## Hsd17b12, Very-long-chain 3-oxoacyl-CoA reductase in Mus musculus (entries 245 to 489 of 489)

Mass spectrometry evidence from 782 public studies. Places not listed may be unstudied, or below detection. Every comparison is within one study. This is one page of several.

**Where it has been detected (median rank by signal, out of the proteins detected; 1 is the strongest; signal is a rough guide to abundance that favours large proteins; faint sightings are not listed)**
  thalamus | no. 2000 of 8800 (1 study)
  blood myeloid cells | no. 1700 of 6000 (1 study)
  neural retina | no. 1700 of 6200 (2 studies, 780 to 2700)
  Purkinje cells | no. 1100 of 2600 (1 study)
  glomerulus | no. 1400 of 4200 (5 studies, 680 to 2700)
  late 1-cell embryo | no. 1600 of 5200 (2 studies, 1600 to 1700)
  cone photoreceptors | no. 750 of 1100 (1 study)
  spinal cord | no. 1300 of 3400 (4 studies, 710 to 1700)
  tail tendon | no. 1100 of 2300 (1 study)
  activated splenocytes | no. 1600 of 5000 (1 study)
  podocytes | no. 1700 of 5500 (2 studies, 760 to 2600)
  cortical neurons (Mus musculus with West Nile virus) | no. 1600 of 4800 (1 study)
  late 2-cell embryo | no. 1700 of 5200 (2 studies, 1500 to 1800)
  mammary xenograft tumor (Homo sapiens with Mus musculus) | no. 2100 of 8100 (1 study)
  mast cells | no. 1900 of 6600 (1 study)
  dentate gyrus | no. 1600 of 4700 (1 study)
  lung neutrophils | no. 1500 of 4000 (2 studies, 1300 to 1700)
  activated CD4+ T cells | no. 1600 of 4600 (2 studies, 1100 to 2100)
  saliva | no. 1200 of 2700 (1 study)
  lineage-negative bone marrow cells | no. 1500 of 4000 (1 study)
  striatum | no. 1800 of 5400 (6 studies, 810 to 2700)
  immortalized bone marrow-derived macrophages | no. 1600 of 4400 (5 studies, 390 to 2400)
  naive CD4+ T cells | no. 1400 of 3500 (2 studies, 1300 to 1500)
  oocytes | no. 1500 of 3700 (3 studies, 1300 to 1900)
  hypothalamus | no. 1500 of 3900 (9 studies, middle half 1300 to 1600)
  left atrium | no. 1800 of 5300 (2 studies)
  cultured hippocampal neurons | no. 1700 of 4400 (1 study)
  pancreatic ductal adenocarcinoma xenograft (Homo sapiens with Mus musculus) | no. 1300 of 2800 (1 study)
  soleus muscle | no. 1800 of 4900 (4 studies, 1500 to 2600)
  bone marrow pro/pre-B cells | no. 1600 of 4200 (1 study)
  E0771 cells | no. 2000 of 6000 (1 study)
  cardiomyocytes | no. 1900 of 5800 (2 studies, 1200 to 2600)
  right atrium | no. 1900 of 5500 (2 studies, 1600 to 2200)
  ML-1 cells | no. 2200 of 7000 (1 study)
  olfactory bulb | no. 1500 of 3200 (2 studies, 1200 to 1800)
  blastocyst | no. 1900 of 5100 (2 studies, 1400 to 2300)
  calvaria | no. 1800 of 4600 (1 study)
  colon crypt stem cells | no. 1100 of 1600 (1 study)
  pancreatic epithelial cells | no. 2000 of 5400 (1 study)
  iKras PDAC cells | no. 1900 of 5100 (1 study)
  aortic arch | no. 1200 of 1900 (2 studies)
  tibialis anterior muscle | no. 1500 of 3000 (1 study)
  kidney (Mus musculus with Mouse kidney parvovirus) | no. 1300 of 2100 (1 study)
  heart | no. 1900 of 4500 (20 studies, middle half 1600 to 2400)
  round spermatids | no. 2200 of 6100 (2 studies, 2100 to 2300)
  diaphragm | no. 2200 of 6100 (1 study)
  heart left ventricle | no. 2000 of 4600 (4 studies, 1300 to 2900)
  liver sinusoidal endothelial cells | no. 2500 of 6500 (1 study)
  skeletal muscle | no. 1900 of 3800 (7 studies, 1100 to 2600)
  muscle-tendon junction | no. 1900 of 3400 (1 study)
  lens fiber cells | no. 1600 of 2300 (1 study)
  medial prefrontal cortex | no. 1700 of 2400 (1 study)
  hippocampal graft (Homo sapiens with Mus musculus) | no. 3100 of 7600 (1 study)
  pelvis | no. 2800 of 6100 (1 study)
  left ventricle | no. 2600 of 4900 (4 studies, 2300 to 2800)
  right ventricle | no. 2700 of 4900 (3 studies, 2200 to 2700)
  mini-oocytes | no. 3100 of 6000 (1 study)
  forearm bone | no. 3200 of 6400 (1 study)
  femur | no. 3200 of 6200 (1 study)
  colon (Mus musculus with Citrobacter rodentium) | no. 2800 of 4700 (1 study)
  hippocampal CA pyramidal cell layer | no. 2500 of 3800 (1 study)

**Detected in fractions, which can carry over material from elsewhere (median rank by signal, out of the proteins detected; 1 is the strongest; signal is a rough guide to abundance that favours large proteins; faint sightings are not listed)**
  small intestinal epithelial cells, membranes | no. 180 of 6400 (1 study)
  bone marrow, membranes | no. 210 of 8500 (1 study)
  GT1-7 cells, light organelle pellet | no. 140 of 3500 (1 study)
  adipocytes, extracellular vesicles | no. 100 of 1800 (1 study)
  gonadal white adipocytes, culture medium | no. 220 of 6900 (1 study)
  hepatic stellate cells, membranes | no. 190 of 3900 (1 study)
  J774 macrophages, light membranes | no. 190 of 3100 (1 study)
  brown adipocytes, mitochondria | no. 200 of 3200 (1 study)
  C2C12 cells, cytoplasm | no. 310 of 6900 (1 study)
  brain microvessels, microvascular fragments | no. 390 of 9100 (1 study)
  intestine, integral membranes | no. 200 of 1900 (1 study)
  placenta, extracellular vesicles | no. 170 of 1200 (1 study)
  GT1-7 cells, mitochondria | no. 290 of 3400 (1 study)
  mesothelial cells, membranes | no. 420 of 6000 (1 study)
  urinary bladder, integral membranes | no. 230 of 1800 (1 study)
  lung, extracellular vesicles | no. 300 of 2600 (1 study)
  intestinal organoids, mitochondria | no. 340 of 2700 (1 study)
  blood plasma, extracellular vesicles | no. 190 of 670 (1 study)
  splenic dendritic cells, intracellular compartment | no. 270 of 1500 (1 study)
  liver, membranes | no. 420 of 3500 (1 study)
  lung, integral membranes | no. 340 of 2200 (1 study)
  B16-F10 cells, protein aggregates | no. 270 of 1400 (1 study)
  embryonic fibroblasts, membranes | no. 470 of 3700 (1 study)
  liver, mitochondria | no. 390 of 2300 (4 studies, 250 to 550)
  brown adipose tissue, mitochondria | no. 430 of 2700 (2 studies, 190 to 670)
  cortical neuron soma, soma | no. 640 of 5800 (1 study)
  kidney, integral membranes | no. 370 of 1700 (1 study)
  retina, membranes | no. 460 of 2600 (2 studies, 220 to 710)
  spleen, integral membranes | no. 430 of 2200 (1 study)
  bone marrow-derived macrophages, phagosomes | no. 420 of 2100 (1 study)
  liver, cytoplasm | no. 750 of 6600 (1 study)
  frontal cortex, synaptosomes | no. 500 of 3000 (1 study)
  MC3T3-E1 cells, matrix vesicles | no. 380 of 1600 (1 study)
  brain, membranes | no. 600 of 3900 (3 studies, 540 to 940)
  brain, synaptic vesicles | no. 540 of 3100 (1 study)
  cerebellar neurons, axons | no. 330 of 1100 (1 study)
  stem cells, chromatin | no. 650 of 4300 (1 study)
  neocortex, 80S ribosomes | no. 470 of 2200 (1 study)
  primary hepatocytes, insoluble fraction | no. 470 of 2200 (1 study)
  inferior colliculus, synaptosome-enriched P2 fraction | no. 690 of 4700 (1 study)
  striatum, synaptosomes | no. 890 of 7800 (1 study)
  T-cell blasts, exosomes | no. 560 of 3100 (1 study)
  cortical neuron neurites, neurites | no. 700 of 4500 (1 study)
  splenic dendritic cells, plasma membrane | no. 400 of 1400 (1 study)
  cortical neurons, membranes | no. 510 of 2100 (1 study)
  hippocampus, P2 membrane fraction | no. 600 of 2900 (1 study)
  retina outer nuclear layer, outer nuclear layer | no. 640 of 3200 (1 study)
  iKras PDAC cells, OOPS organic phase | no. 610 of 2800 (1 study)
  hippocampus, autophagic vesicles | no. 500 of 1800 (1 study)
  primary myoblasts, cytoplasm | no. 730 of 3800 (1 study)
  embryonic fibroblasts, chromatin gradient fraction 2 | no. 520 of 1900 (1 study)
  pluripotent stem cells, chromatin | no. 920 of 5600 (1 study)
  brain and spinal cord, myelin | no. 830 of 4400 (1 study)
  brain, extracellular vesicles | no. 770 of 3700 (1 study)
  E0771 LM2 cells, plasma membrane | no. 740 of 3300 (1 study)
  neocortex, polysomes | no. 570 of 2000 (1 study)
  retina photoreceptor segments, photoreceptor segments | no. 710 of 3000 (1 study)
  tail tendon, soluble fraction | no. 660 of 2600 (1 study)
  induced regulatory T cells, cell surface | no. 680 of 2400 (1 study)
  cerebral cortex, synaptosomes | no. 1100 of 6400 (2 studies, 1100 to 1200)
  brain, synaptoneurosomes | no. 960 of 4300 (1 study)
  hippocampus, synaptosomes | no. 1000 of 4800 (3 studies, 730 to 1200)
  brain, pericentric heterochromatin | no. 840 of 2800 (1 study)
  liver, post-nuclear supernatant | no. 990 of 3800 (1 study)
  small intestinal epithelial cells, cytosol | no. 1200 of 4900 (1 study)
  T-cell blasts, T-cell immunological synaptosomes | no. 960 of 3300 (1 study)
  spinal cord, insoluble fraction | no. 1100 of 3800 (1 study)
  C2C12 cells, nucleus | no. 1300 of 5800 (1 study)
  embryonic stem cells, nucleus | no. 1600 of 6700 (1 study)
  liver, nuclear extract | no. 1600 of 6500 (1 study)
  cerebral cortex, synaptoneurosomes | no. 2200 of 8600 (1 study)
  embryonic stem cells, chromatin | no. 2200 of 7900 (1 study)
  lung, nuclear extract | no. 2200 of 7400 (1 study)
  cerebral cortex, cytosol | no. 2400 of 8200 (1 study)

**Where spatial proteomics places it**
  endoplasmic reticulum and golgi apparatus | E14TG2a cells
  endoplasmic reticulum | cortical neurons

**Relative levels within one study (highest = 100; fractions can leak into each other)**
  right atrium 100, left atrium 84, right ventricle 54, left ventricle 28
  liver 100, kidney 40, brain 36
  kidney 100, lung 95, spleen 94, thymus 27
  cultured microglia 100, BV-2 cells 92, microglia 30
  liver 100, kidney 47, brain 43
  gonadal adipose tissue 100, subcutaneous white adipose tissue 94, spleen 40, lung 39, down to heart 6
  paw skin 100, dorsal root ganglion 67, dorsal spinal cord 62, sciatic nerve 42
  fractions of neural stem cells: nucleus 100, whole 56, cytosol 24
  fractions of 4T1 cells: 2800 g pellet 100, blebbisomes 64, large extracellular vesicles 36, motile vesicles 32, down to small extracellular vesicles 4

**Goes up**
  adipocyte-derived extracellular vesicles from epididymal white adipose tissue of male C57BL/6J mice, isolated by size-exclusion chromatography; obese vs lean mice, SEC-isolated AdEVs: 1.7× (n=4)
  aorta segments of adult male Apoe-/- mice; angiotensin II infusion vs saline: 1.9× (n=48)
  aorta segments of adult male Ldlr-/- mice; angiotensin II infusion vs saline: 1.9× (n=48)
  primary B cells from mouse lymph nodes, activated in culture; LPS + IL-4 stimulation vs naive: 1.7× (n=3)
  primary B cells from mouse lymph nodes; activated vs naive: 1.5× (n=3)
  CD19+ B cells sorted from lymph nodes of adult C57BL/6 mice; LPS and IL-4 (24 h) vs naive: 1.5× (n=3)
  blastocysts from C57BL/6J female x PWK/PhJ male mice, cultured in vitro from 8-cell embryos vs full-grown oocytes of C57BL/6J female mice; blastocyst vs full-grown oocyte: quantified only in Blastocyst (n=2)
  cytoplasmic fraction of bone marrow cells from INR leukemic mice co-cultured with bone marrow endothelial cells; Compound 27 Elovl1 inhibitor (5 days) vs vehicle: 1.6× (n=3)
  sorted CD45-intermediate B220-intermediate IgM-negative pro- and pre-B cell precursors from bone marrow of mice; leukemia with heterozygous mutant IL7R vs control pro/pre-B cells: 2.2× (n=3)
  cortex and hippocampus of mouse brain; Lamp2a knockout vs wild type: 1.5× (n=3)
  crude mitochondrial fraction from brown adipose tissue of adult mice; cold (6 °C) for 24 h vs thermoneutrality (30 °C): 2.1× (n=3)
  crude mitochondrial fraction from brown adipose tissue of adult mice; cold (6 °C) for 3 days vs thermoneutrality (30 °C): 3× (n=3)
  crude mitochondrial fraction from brown adipose tissue of adult mice; cold (6 °C) for 7 days vs thermoneutrality (30 °C): 5.6× (n=3)
  primary CD4+ T cells from mice transduced with an empty vector; CD3/CD28 activation for 24 h vs non-stimulated, empty vector: 2× (n=4)
  primary CD4+ T cells from mice transduced with an empty vector; CD3/CD28 activation for 48 h vs non-stimulated, empty vector: 2.2× (n=4)
  EpCAM+ colonic epithelial cells sorted from distal colon of C57BL/6 mice; wild-type C. rodentium-attached cells (6 dpi) vs uninfected: 1.3× (n=3)
  EpCAM+ colonic epithelial cells sorted from distal colon of C57BL/6 mice; CRM12 C. rodentium-attached cells (6 dpi) vs uninfected: 1.4× (n=3)
  mouse embryonic fibroblasts and early iPSC colonies during reprogramming with Yamanaka factors; CYLD-deficient vs wild-type, day 3 of reprogramming: 1.8× (n=3)
  mouse embryonic fibroblasts and early iPSC colonies during reprogramming with Yamanaka factors; CYLD-deficient vs wild-type, day 4 of reprogramming: 1.7× (n=3)
  mouse embryonic stem cell-derived gastruloids; 48 h vs 0 h: 1.7× (n=3)
  mouse embryonic stem cell-derived gastruloids; 72 h vs 0 h: 1.8× (n=3)
  mouse embryonic stem cell-derived gastruloids; 96 h vs 0 h: 2.1× (n=3)
  mouse embryonic stem cell-derived gastruloids; 120 h vs 0 h: 1.8× (n=3)
  hearts of mice; AAV wild-type Rbm20 vs PBS, in wild-type mice: 1.3× (n=4)
  hearts of mice; Rbm20-R636Q homozygous (DCM) vs wild type, both given PBS: 1.3× (n=4)
  immortalized bone-marrow-derived macrophages from mice; Pam3CSK4 (100 ng/mL, 6 h) vs untreated: 1.9× (n=3)
  immortalized bone-marrow-derived macrophages from mice; Pam3CSK4 priming then transfected lipid IVa vs untreated: 1.6× (n=3)
  whole lenses of postnatal day 1 C57BL/6J mice; K6W-Ub transgenic vs wild type, at postnatal day 1: 1.3× (n=3)
  mitochondria isolated from liver of adult C3H/HeJ mice; DEN-induced tumor vs saline-treated liver: 1.7× (n=8)
  mitochondria isolated from liver of adult C3H/HeJ mice; DEN-induced tumor vs nontumor tissue of DEN-treated mice: 2.3× (n=9)
  liver of female Lal-/- (lysosomal acid lipase-deficient) mice; lanifibranor (30 mg/kg, 21 days) vs vehicle: 1.8× (n=4)
  cytoplasmic fraction of livers from 3-month-old C57BL/6 mice; hepatocyte-specific Atg7 knockout vs control: 2.6×
  cytoplasmic fraction of livers from 3-month-old C57BL/6 mice; hepatocyte Atg7 knockout with p62 S351A vs control: 2.4×
  cytoplasmic fraction of livers from 3-month-old C57BL/6 mice; hepatocyte Atg7 knockout with p62 T352A vs control: 2.4×
  lungs of adult mice with doxycycline-inducible Nedd4-2 deletion in lung epithelial cells and littermate controls; Nedd4-2 conditional knockout vs control, both on vehicle food: 1.6× (n=8)
  mouse embryonic fibroblast (MEF) cells; osmotic stress (sucrose 450 mosm/L, 24 h) vs control medium, both mock transfected: 1.9× (n=5)
  mouse embryonic fibroblast (MEF) cells; osmotic stress (sucrose 450 mosm/L, 24 h) vs control medium, both Bpgm knockdown: 1.8× (n=5)
  CD11b-positive microglia isolated from cerebrum of mice; APP NL-G-F knock-in vs wild type, 12 months old: 1.5× (n=3)
  oocyte-like cells (mini-oocytes) induced in culture from mouse embryonic stem cells vs fully grown oocytes collected from ovaries of mice; 4F mini-oocytes (day 21) vs in vivo fully grown oocytes: 1.9× (n=3)
  oocyte-like cells (mini-oocytes) induced in culture from mouse embryonic stem cells vs fully grown oocytes collected from ovaries of mice; 8F mini-oocytes (day 21) vs in vivo fully grown oocytes: 2.3× (n=3)
  naive CD4+ T cells purified from spleens of mice; 24 h activation with anti-CD3/CD28 vs resting, young mice: 1.7× (n=3)
  neocortex lysate of CD-1 mice; E15.5 vs E14: 2× (n=3)
  pancreatic islets of female mice; beta-cell Vps41 knockout vs floxed control: 2× (n=3)
  islets of Langerhans from young adult mice; beta-cell Atg7 knockout vs littermate control: 1.9× (n=3)
  mouse RAW 264.7 macrophage cells; LPS (24 h) vs untreated: 2.9× (n=3)
  right ventricle of mice; Pkp2 conditional knockout vs control: 1.6× (n=5)
  sorted male germ cells from mouse testis; zygotene vs leptotene spermatocytes: 2.2× (n=3)
  splenic B cells from adult C57BL/6J mice; fluvastatin pre-treatment vs none, both LPS + IL-4 in cholesterol-free medium: 1.6× (n=4)
  subcutaneous white adipose tissue of adult male C57BL/6 mice; high-fat diet vs control diet: 1.8× (n=6)
  subcutaneous white adipose tissue of male C57BL/6J mice; cold (5 °C) vs thermoneutral (30 °C), 3 weeks: 3.1× (n=5)
  testes of adult mice; Mov10l1 conditional knockout vs littermate control: 1.7× (n=5)
  testis of six-week-old male C57 mice; NHWD870 (4 mg/kg, 3 weeks) vs untreated: 1.6× (n=3)
  white adipose tissue of mice; 5% protein vs 20% protein diet, both high-carbohydrate, wild type: 2.3× (n=4)

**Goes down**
  medium conditioned for 24 h by gonadal white adipose tissue adipocytes from high-fat-diet-fed mice; medium from Atg7 knockout adipocytes vs medium from wild type adipocytes, both on high-fat diet: 1.6× (n=4)
  liver of mice; liver-specific Lonp1 knockout vs wild type: 1.6× (n=3)
  liver of mice; long-acting glucagon analogue vs vehicle, chow diet: 1.6× (n=4)
  cultured primary mouse mast cells; IL-4 vs untreated: 1.7× (n=4)
  cultured primary mouse mast cells; IgE and IL-4 vs untreated: 1.6× (n=4)
  mouse MH22a hepatoma cells; tirapazamine-resistant subline (kept in 5 µM tirapazamine) vs parental line: 1.7× (n=3)
  SILAC heavy-labelled mouse MIN6 insulinoma cells; lean-mouse adipocyte EVs (ultracentrifugation) vs vehicle: 1.7× (n=4)
  sciatic nerve of C57BL/6J mice; 14-week-old vs 4-week-old females: 1.6× (n=3)
  sciatic nerve of 4-week-old male mice; spared nerve injury vs sham surgery, 14 days after: 1.7× (n=6)
  in vitro cultured undifferentiated spermatogonia from mouse testis; retinoic acid (36 h) vs untreated: 1.4× (n=3)

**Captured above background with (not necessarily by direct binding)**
  streptavidin pull-downs of biotinylated proteins from isolated cortical blood vessels of adult mice with astrocyte-specific AAV expression; astrocyte TurboID endfoot pull-down vs tdTomato control pull-down, both LPS-injected: 5× (n=3)
  streptavidin pull-downs of biotinylated proteins from BV-2 mouse microglia expressing TurboID alone vs streptavidin pull-downs of biotinylated proteins from untransduced BV-2 mouse microglia; TurboID-expressing cells vs untransduced cells, both with biotin and PBS: 19× (n=3)
  BiCAP GFP-trap pull-downs of FAM134B1-Venus fragment complexes from C2C12 myotubes; FAM134B1/FAM134B2 complex pull-down vs uninduced control: 2.8× (n=4)
  immunoprecipitates from E11.5 mouse embryos; IFT140 pull-down vs GFP control pull-down, in wild-type embryos: 2× (n=6)
  EU-RNA click-chemistry pull-downs from mouse embryonic stem cells; EU-labelled vs no-EU control, 2 h of NANOG degradation: quantified only in EU 2 h (n=3)
  EU-RNA click-chemistry pull-downs from mouse embryonic stem cells; EU-labelled vs no-EU control, 6 h of NANOG degradation: quantified only in EU 6 h (n=3)
  immunoprecipitates from wild-type E16.5 foetal testes of mice; anti-TPR IP vs control rabbit serum IP: 3.3× (n=3)
  acyl-biotin exchange pull-downs from immortalized mouse bone marrow-derived macrophages; hydroxylamine-treated vs no-hydroxylamine control, untreated cells: 5.7× (n=3)
  acyl-biotin exchange pull-downs from immortalized mouse bone marrow-derived macrophages; hydroxylamine-treated vs no-hydroxylamine control, LPS-stimulated cells: 4.7× (n=3)
  streptavidin pull-downs of mitochondrial proximity-labeled proteins from dissociated kidney cells of healthy C57BL/6 mice; photocatalyst CAT-S labeling vs no-catalyst control: 2.3× (n=3)
  pull-downs with avidin beads from mouse liver lysate; RACK2 pull-down vs beads without RACK2: 5.7× (n=2)
  anti-p62/SQSTM1 immunoprecipitates from livers of male C57BL/6J mice; anti-p62/SQSTM1 immunoprecipitation in PiZ mice vs in PiZ mice lacking p62/SQSTM1: quantified only in p62 IP PiZ (n=4)
  anti-HA pull-downs from neocortex of postnatal day 10 mice; Pdzd8-3xHA knock-in pull-down vs wild-type (untagged) pull-down: 14× (n=3)
  streptavidin pull-downs with biotinylated RNA oligonucleotides from lysate of mouse NSC-34 cells; Biotin-pd7SK pull-down vs scrambled Biotin-scr control: 7.9× (n=3)
  nucleic acid affinity pull-downs from lysates of mouse RAW 264.7 macrophages; double-stranded ISD vs single-stranded ISD DNA: 2.6× (n=4)

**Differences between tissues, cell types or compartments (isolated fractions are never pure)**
  Mus musculus 4T1 cells; big EVs vs small EVs: 8× higher (n=3)
  extracellular vesicles from mouse 4T1 breast cancer cells; MoVes vs small EVs: 9.7× higher (n=3)
  Mus musculus; brain capillary fraction vs whole brain lysate: 2× higher (n=4)
  Mus musculus; GFP-positive interneurons vs GFP-negative cells, both sham: 1.8× lower (n=6)
  laser-capture microdissected regions of mouse small intestine; crypt region (Paneth cell-enriched) vs smooth muscle: 3.3× higher (n=3)
  Mus musculus nuclear extract; kidney vs liver, ZT4: 2.9× lower (n=3)
  Mus musculus nuclear extract; kidney vs liver, ZT7: 5.1× lower (n=3)
  heart tissue of mice; left atrium vs left ventricle: 3.1× higher (n=3)
  hepatocytes sorted by CD73 and E-cadherin from mouse liver; lobule layer 8 vs lobule layer 1: 1.7× lower (n=5)
  Mus musculus; liver vs brain: 2.8× higher (n=2)
  Mus musculus; liver vs brain: 2.3× higher (n=2)
  Mus musculus nuclear extract; lung vs liver, ZT7: 2.4× lower (n=3)
  mouse neural stem cells; nucleus vs whole cell input: 1.8× higher (n=4)
  mouse neural stem cells; nucleus vs cytosol: 4.2× higher (n=4)
  Mus musculus; sorted mast cells vs total peritoneal exudate cells: 1.9× higher (n=6)
  heart tissue of mice; right atrium vs right ventricle: 1.8× higher (n=3)
  Mus musculus T-cell blasts; TIS vs parental cell lysate: 4.9× lower (n=3)
  Mus musculus T-cell blasts; exosomes vs parental cell lysate: 2.5× higher (n=3)
  soleus muscle of mice, dissected into parts; tendon vs central muscle: 10× higher (n=4)
  soleus muscle of mice, dissected into parts; tendon vs muscle-tendon junction: 3.7× higher (n=4)
  Mus musculus; thymus vs spleen: 4× lower (n=3)